## Escherichia coli sodA (Superoxide dismutase [Mn]) [P00448]

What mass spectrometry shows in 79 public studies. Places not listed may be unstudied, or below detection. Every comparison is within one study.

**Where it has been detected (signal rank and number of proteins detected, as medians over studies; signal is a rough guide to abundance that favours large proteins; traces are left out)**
• biofilm: rank 65 of 2100 (2 studies, 40 to 90)
• cultured cells (Escherichia coli with Escherichia virus T7): rank 75 of 2700 (1 study)
• adhered cells: rank 86 of 1000 (1 study)
• cultured cells (Escherichia coli with Escherichia phage hildybeyeler): rank 140 of 2400 (1 study)
• cultured cells: rank 160 of 1600 (68 studies, middle half 89 to 300)
• cultured cells (Escherichia coli with Piromyces finnis): rank 560 of 1600 (1 study)
• SNU-C5 cells (Homo sapiens with Escherichia coli): rank 3900 of 9100 (1 study)

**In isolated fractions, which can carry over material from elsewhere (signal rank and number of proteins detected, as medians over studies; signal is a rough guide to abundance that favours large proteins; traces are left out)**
• cultured cells, protein aggregates: rank 150 of 2400 (1 study)
• cultured cells, 20S particles: rank 110 of 1100 (1 study)
• cultured cells, 30S ribosomal particles: rank 130 of 1000 (1 study)
• cultured cells, insoluble fraction: rank 180 of 1600 (2 studies, 150 to 200)
• cultured cells, 40S particles: rank 200 of 1000 (1 study)
• cultured cells, OOPS interphase: rank 260 of 1100 (1 study)
• cultured cells, 50S ribosomal particles: rank 250 of 860 (1 study)
• culture medium (Escherichia phage lambda with Escherichia coli): rank 360 of 1500 (1 study)
• cultured cells, soluble fraction: rank 450 of 2100 (1 study)

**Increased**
• Escherichia coli BW25113 cultures; CP4-57 prophage deletion vs wild type, mid-log in LB: 1.6× (n=3)
• Escherichia coli BW25113 cultures carrying the pMW118 vector; CP4-57 prophage deletion vs wild type, both with pMW118 vector: 1.5× (n=3)
• uropathogenic Escherichia coli CFT073 cells grown in MOPS glucose minimal medium; fur deletion vs wild type, anaerobic growth: 4.1× (n=3)
• uropathogenic Escherichia coli CFT073 cells grown in MOPS glucose minimal medium; fur ryhB double deletion vs wild type, anaerobic growth: 2.1× (n=3)
• uropathogenic Escherichia coli CFT073 cells grown in MOPS glucose minimal medium; fur ryhB double deletion vs wild type, aerobic growth: 2.6× (n=3)
• uropathogenic Escherichia coli CFT073 cells grown in MOPS glucose minimal medium; aerobic vs anaerobic growth, wild type: 12× (n=3); this study has 4 more such comparisons
• Escherichia coli K-12 DH5α cells grown in M9LB medium; exponential phase vs lag phase: 1.4× (n=3)
• Escherichia coli K-12 MG1655 cultures; lon E240K suppressor vs rnpA49 parent, both at 30 C: 1.4× (n=2)
• Escherichia coli K-12 MG1655 cultures; lon E240K suppressor vs rnpA49 parent, both at 40 C: 1.3× (n=2)
• Escherichia coli K-12 MG1655 cultures; 5x rnpA49 amplification vs rnpA49 parent, both at 30 C: 1.5× (n=2)
• Escherichia coli K-12 MG1655 cultures; 5x rnpA49 amplification vs rnpA49 parent, both at 40 C: 1.6× (n=2)
• Escherichia coli clinical isolate FI14 cultures in LB medium; recA deletion vs wild type, both treated with ciprofloxacin: 1.5× (n=6)
• Escherichia coli BW25113 cells grown anaerobically in LB with nitrate; 2,2'-dipyridyl (iron chelation) vs no chelator, in tusA deletion: 9.6× (n=3)
• Escherichia coli K-12 MG1655 cultures in minimal medium; 0.45 mM glyphosate from start (chronic) vs vehicle control: 1.9× (n=3)
• Escherichia coli K-12 MG1655 cultures in minimal medium; 0.95 mM glyphosate from start (chronic) vs vehicle control: 1.8× (n=3)
• engineered formatotrophic Escherichia coli K4 strains carrying the mevalonate pathway plasmid; evolved K4Me1 vs K4e parental strain, during mevalonate production: 1.6× (n=4)
• engineered formatotrophic Escherichia coli K4 strains carrying the mevalonate pathway plasmid; evolved K4Me2 vs K4e parental strain, during mevalonate production: 1.6× (n=4)
• Escherichia coli BW25113 cells grown in Mueller Hinton broth, stationary phase; tolC ybjP double deletion vs wild type, stationary phase: 1.7× (n=3)
• human SNU-C5 colorectal cancer cells; EPEC-0 infection (2 h) vs uninfected: 39× (n=2)
• human SNU-C5 colorectal cancer cells; EPEC-1 infection (2 h) vs uninfected: 230× (n=2)
• human SNU-C5 colorectal cancer cells; EPEC-2 infection (2 h) vs uninfected: 150× (n=2)
• human SNU-C5 colorectal cancer cells; EPEC-1 TirAA infection (2 h) vs uninfected: 270× (n=2)

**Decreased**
• Escherichia coli MG1655 cells grown in LB; dnaKJ deletion vs wild type: 2× (n=2)
• Escherichia coli W3110 Δrha cells carrying a rhamnose-inducible expression vector, grown in LB; periplasmic hGH production (DsbA signal peptide) vs empty vector: 15× (n=3)
• Escherichia coli W3110 Δrha cells carrying a rhamnose-inducible expression vector, grown in LB; periplasmic hGH production (OmpA signal peptide) vs empty vector: 8.5× (n=3)
• Escherichia coli W3110 Δrha cells carrying a rhamnose-inducible expression vector, grown in LB; periplasmic hGH production (PhoA signal peptide) vs empty vector: 4.3× (n=3)
• Escherichia coli K-12 cells growing in LB; 90 min outgrowth vs stationary phase (0 min): 2× (n=2)
• Escherichia coli K-12 DH5α cells grown in M9LB medium; early stationary phase vs exponential phase: 2.4× (n=3)
• OOPS interphase (protein-RNA adducts) from UV-cross-linked Escherichia coli K-12 DH5α cells grown in M9LB medium; early stationary phase vs exponential phase: 1.8× (n=3)
• Escherichia coli ATCC 25922 grown to early stationary phase in Mueller-Hinton broth; nitroxoline-resistant mutant M7 vs wild type: 1.9× (n=4)
• Escherichia coli ATCC 25922 grown to early stationary phase in Mueller-Hinton broth; nitroxoline-resistant mutant M10 vs wild type: 1.6× (n=4)
• Escherichia coli BW25113 cells grown anaerobically in LB with nitrate; tusA deletion vs wild type: 3.4× (n=3)
• Escherichia coli BW25113 cells grown anaerobically in LB with nitrate; mnmA deletion vs wild type: 1.9× (n=3)
• Escherichia coli ATCC 25922 cells grown in LB to early stationary phase; corramycin (0.125x MIC) vs DMSO: 1.6× (n=4)

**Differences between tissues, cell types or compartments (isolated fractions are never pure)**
• Escherichia coli cultured cells; outer membrane vesicles vs parent whole bacteria: 3.9× lower (n=3)